== EVI1 immunoprecipitation versus IgG control from nuclear lysates of human MUTZ3 AML cells expressing a 4x PLASS control construct ==

MUTZ3 is a human acute myeloid leukemia cell line carrying a 3q26/MECOM rearrangement that drives high expression of the transcription factor EVI1, which binds the corepressors CTBP1 and CTBP2 through a PLDLS motif. These cells carried a doxycycline-inducible 4x PLASS construct, a mutated repeat that cannot compete for CTBP binding and serves as the control for the 4x PLDLS competitor. EVI1 was immunoprecipitated from nuclear lysates and compared with a nonspecific IgG pull-down from the same cells.

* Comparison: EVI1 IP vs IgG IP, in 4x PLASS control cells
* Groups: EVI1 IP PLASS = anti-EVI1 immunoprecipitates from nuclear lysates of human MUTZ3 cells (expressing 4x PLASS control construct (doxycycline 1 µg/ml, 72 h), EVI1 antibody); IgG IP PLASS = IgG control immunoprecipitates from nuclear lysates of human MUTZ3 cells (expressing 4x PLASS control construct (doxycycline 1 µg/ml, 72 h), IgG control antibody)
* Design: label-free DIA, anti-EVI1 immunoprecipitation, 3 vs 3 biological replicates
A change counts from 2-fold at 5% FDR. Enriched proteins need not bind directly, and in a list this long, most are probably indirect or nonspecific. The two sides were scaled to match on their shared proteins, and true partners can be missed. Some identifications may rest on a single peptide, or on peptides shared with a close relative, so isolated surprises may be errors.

Of 553 proteins tested, 267 were enriched.

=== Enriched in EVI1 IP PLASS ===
* RBM14; 15-fold, 2/2 agree
* TAF15; 11-fold, 2/2 agree
* NCL; 11-fold, 3/3 agree
* RPL13A; 11-fold, 3/3 agree
* NOP56; 9.9-fold, 3/3 agree
* HNRNPF; 8-fold, 3/3 agree
* NPM1; 8-fold, 3/3 agree
* HNRNPH1; 8-fold, 3/3 agree
* ILF3; 7.8-fold, 3/3 agree
* DDX17; 7.4-fold, 3/3 agree
* MATR3; 6.6-fold, 3/3 agree
* PNN; 6.6-fold, 3/3 agree
* RPL18; 6.6-fold, 3/3 agree
* ACIN1; 6.5-fold, 3/3 agree
* DDX5; 6.3-fold, 3/3 agree
* HNRNPM; 6.3-fold, 3/3 agree
* DDX3X; 6.1-fold, 2/2 agree
* H1-10; 5.8-fold, 2/2 agree
* RPS25; 4.9-fold, 2/2 agree
* H2BC12/H2BC12L/H2BC5/…; 4.9-fold, 3/3 agree
* H1-5; 4.8-fold, 3/3 agree
* SRRM2; 4.7-fold, 3/3 agree
* PCBP1; 4.6-fold, 3/3 agree
* HNRNPD; 4.6-fold, 3/3 agree
* HNRNPA0; 4.4-fold, 3/3 agree
* H4C1; 4.4-fold, 3/3 agree
* BCLAF1; 4.3-fold, 3/3 agree
* HNRNPR; 4.3-fold, 3/3 agree
* HNRNPC; 4.1-fold, 3/3 agree
* RPS20; 3.8-fold, 3/3 agree
* DHX9; 3.7-fold, 3/3 agree
* DHX15; 3.5-fold, 3/3 agree
* RFC1; 3.4-fold, 3/3 agree
* H3C1/H3-3A/H3-4/…; 3.3-fold, 3/3 agree
* RPL4; 3.3-fold, 3/3 agree
* SRSF7; 3.2-fold, 3/3 agree
* RBMX; 3.1-fold, 3/3 agree
* RFC4; 3.1-fold, 3/3 agree
* H1-3; 2.9-fold, 3/3 agree
* HNRNPU; 2.8-fold, 3/3 agree
* HSPA5; 2.7-fold, 3/3 agree
* RPS9; 2.6-fold, 3/3 agree
* RPL12; 2.6-fold, 3/3 agree
* ILF2; 2.6-fold, 3/3 agree
* SRRM1; 2.6-fold, 3/3 agree
* RPLP0; 2.4-fold, 3/3 agree
* THRAP3; 2.4-fold, 3/3 agree
* SLC25A3; 2.3-fold, 3/3 agree
* PRPF19; 2.3-fold, 3/3 agree
* RPS24; 2.3-fold, 3/3 agree
* PRKDC; 2.2-fold, 3/3 agree

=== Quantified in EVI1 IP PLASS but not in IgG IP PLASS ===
* RBBP4; 3/3 replicates
* MECOM; 3/3 replicates
* MYBL2; 3/3 replicates
* PSIP1; 3/3 replicates
* RPS15; 3/3 replicates
* PHB1; 3/3 replicates
* NOP2; 3/3 replicates
* LDB2; 3/3 replicates
* EIF2B3; 3/3 replicates
* LRRC59; 3/3 replicates
* NHP2; 3/3 replicates
* DDX18; 3/3 replicates
* SEPTIN7; 3/3 replicates
* ILK; 3/3 replicates
* H2BC11/H2BC17/H2BC3/…; 3/3 replicates
* ZNF292; 3/3 replicates
* SF1; 3/3 replicates
* SSBP1; 3/3 replicates
* RPL15; 3/3 replicates
* ARPC4; 3/3 replicates
* NOP10; 3/3 replicates
* DDX50; 3/3 replicates
* SNU13; 3/3 replicates
* PRPF31; 3/3 replicates
* CORO1A; 3/3 replicates
* GMFG; 3/3 replicates
* RSL1D1; 3/3 replicates
* MAZ; 3/3 replicates
* ISYNA1; 3/3 replicates
* DHX16; 3/3 replicates
* ACTR3; 3/3 replicates
* RUNX1; 3/3 replicates
* HMGB3; 3/3 replicates
* ZNF768; 3/3 replicates
* SERBP1; 3/3 replicates
* CALM1/CALM2/CALM3; 3/3 replicates
* CBFB; 3/3 replicates
* SRSF5; 3/3 replicates
* ATAD3B; 3/3 replicates
* ZNF608; 3/3 replicates
* ODF2; 3/3 replicates
* NOL9; 3/3 replicates
* SMC1A; 3/3 replicates
* RPL30; 3/3 replicates
* NDUFA10; 3/3 replicates
* EIF6; 3/3 replicates
* LRPPRC; 3/3 replicates
* GTF2I; 3/3 replicates
* LGALS1; 3/3 replicates
* LGALS9; 3/3 replicates
* SLBP; 3/3 replicates
* SENP3; 3/3 replicates
* GSN; 3/3 replicates
* RPL35A; 3/3 replicates
* ZC3H18; 3/3 replicates
* NEK4; 3/3 replicates
* KRR1; 3/3 replicates
* CEP128; 3/3 replicates
* MKI67; 3/3 replicates
* RHOG; 3/3 replicates
* ACTR2; 3/3 replicates
* HDAC2; 3/3 replicates
* GNAI2; 3/3 replicates
* DDX24; 3/3 replicates
* TRIM28; 3/3 replicates
* PPIL1; 3/3 replicates
* RPLP2; 3/3 replicates
* PRKAR2A; 3/3 replicates
* PELP1; 3/3 replicates
* EMD; 3/3 replicates
* TARDBP; 3/3 replicates
* SUPT16H; 3/3 replicates
* AKNA; 3/3 replicates
* MRPS15; 3/3 replicates
* SRSF10; 3/3 replicates
* RPL5; 3/3 replicates
* YBX1; 3/3 replicates
* RBM27; 3/3 replicates
* CTBP1; 3/3 replicates
* FKBP8; 3/3 replicates
* EIF2AK2; 3/3 replicates
* RAE1; 3/3 replicates
* SMARCD2; 3/3 replicates
* EBNA1BP2; 3/3 replicates
* SERPINH1; 3/3 replicates
* RBM5; 3/3 replicates
* EWSR1; 3/3 replicates
* DDX31; 3/3 replicates
* ESYT2; 3/3 replicates
* ARF6; 3/3 replicates
* TEX10; 3/3 replicates
* RBMX2; 3/3 replicates
* KRI1; 3/3 replicates
* NDUFS3; 3/3 replicates
* RPL36; 3/3 replicates
* AKAP9; 3/3 replicates
* DDX54; 3/3 replicates
* PGAM5; 3/3 replicates
* WDR5; 3/3 replicates
* SMC3; 3/3 replicates
* AKAP8; 3/3 replicates
* SAP18; 3/3 replicates
* SNRNP40; 3/3 replicates
* COIL; 3/3 replicates
* GNL3; 3/3 replicates
* RPLP1; 3/3 replicates
* CBFA2T3; 3/3 replicates
* CHCHD3; 3/3 replicates
* DMAP1; 3/3 replicates
* ZZ0001 – PLDLS_inhibitor; 3/3 replicates
* CAND1; 3/3 replicates
* BOD1L1; 3/3 replicates
* PAXBP1; 3/3 replicates
* ARHGEF2; 3/3 replicates
* GATAD2B; 3/3 replicates
* RBM7; 3/3 replicates
* SCO1; 3/3 replicates
* PRR12; 3/3 replicates
* YLPM1; 3/3 replicates
* LAS1L; 3/3 replicates
* EHMT1; 3/3 replicates
* CETN2; 3/3 replicates
* CALR; 3/3 replicates
* CEP170; 3/3 replicates
* CHLSN; 3/3 replicates
* TCF12; 3/3 replicates
* SMARCA5; 3/3 replicates
* RRP8; 3/3 replicates
* UQCRFS1; 3/3 replicates
* COPA; 3/3 replicates
* NOL8; 3/3 replicates
* ZEB2; 3/3 replicates
* CEP57; 3/3 replicates
* CDC42; 3/3 replicates
* FOXP1; 3/3 replicates
* ARID2; 3/3 replicates
* BAZ1A; 3/3 replicates
* CNTRL; 3/3 replicates
* CKAP5; 3/3 replicates
* GCN1; 3/3 replicates
* CDK2; 3/3 replicates
* BCAS2; 3/3 replicates
* HNRNPUL1; 3/3 replicates
* MSH6; 3/3 replicates
* AKR1A1; 3/3 replicates
* ZNF512; 3/3 replicates
* CAPN1; 3/3 replicates
* PAK1IP1; 3/3 replicates
* NOC4L; 3/3 replicates
* MYO1G; 3/3 replicates
* PPHLN1; 3/3 replicates
* DDX10; 3/3 replicates
* ISG15; 3/3 replicates
* PCNT; 3/3 replicates
* CHD3; 3/3 replicates
* TRMT10C; 3/3 replicates
* ZFR; 3/3 replicates
* TMEM201; 3/3 replicates
* STRBP; 3/3 replicates
* EMSY; 3/3 replicates
* MAD1L1; 3/3 replicates
* ZCCHC8; 3/3 replicates
* ZNF326; 3/3 replicates
* DHX37; 3/3 replicates
* ZNF644; 3/3 replicates
* RBM28; 3/3 replicates
* KLHL7; 3/3 replicates
* NDUFV2; 3/3 replicates
* NIPSNAP1; 3/3 replicates
* HNRNPH2; 3/3 replicates
* FLNA; 3/3 replicates
* PHF12; 3/3 replicates
* EXOSC10; 3/3 replicates
* XRN2; 3/3 replicates
* RPS5; 3/3 replicates
* CEP250; 3/3 replicates
* BRIX1; 3/3 replicates
* ZKSCAN8; 3/3 replicates
* RFC3; 3/3 replicates
* KNOP1; 3/3 replicates
* DDX39A; 3/3 replicates
* CRNKL1; 3/3 replicates
* PTBP3; 3/3 replicates
* NDUFA9; 3/3 replicates
* ZNF629; 3/3 replicates
* MAP7D1; 3/3 replicates
* RBM8A; 3/3 replicates
* RPS19; 3/3 replicates
* TOE1; 3/3 replicates
* SAMM50; 3/3 replicates
* PABPC1; 3/3 replicates
* PABPN1; 3/3 replicates
* ATP5ME; 3/3 replicates
* TRA2A; 3/3 replicates
* MIDEAS; 3/3 replicates
* GTPBP6; 3/3 replicates
* AFG3L2; 3/3 replicates
* OAS3; 3/3 replicates
* MYH9; 3/3 replicates
* VPS35; 3/3 replicates
* CHD8; 3/3 replicates
* IMP4; 3/3 replicates
* PML; 3/3 replicates
* ZNF710; 3/3 replicates
* MTREX; 3/3 replicates
* USP36; 3/3 replicates
* MTA1; 3/3 replicates
* CLIC1; 3/3 replicates
* CNTROB; 3/3 replicates
* IKZF1; 3/3 replicates
* BBX; 3/3 replicates
* SLC25A13; 3/3 replicates
* CDC40; 3/3 replicates
* TIMM50; 3/3 replicates
* WIZ; 3/3 replicates
* MICOS13; 3/3 replicates

MECOM, the gene that encodes EVI1, was detected only in the EVI1 pull-down, together with MYBL2, PSIP1 and RBBP4. Most of the strongest enrichments are abundant nucleic-acid-binding proteins such as hnRNPs, DEAD-box helicases, nucleolar proteins, ribosomal proteins and histones. Nuclear immunoprecipitations often co-purify such proteins through bridging RNA or chromatin, so they should not be read as direct EVI1 partners.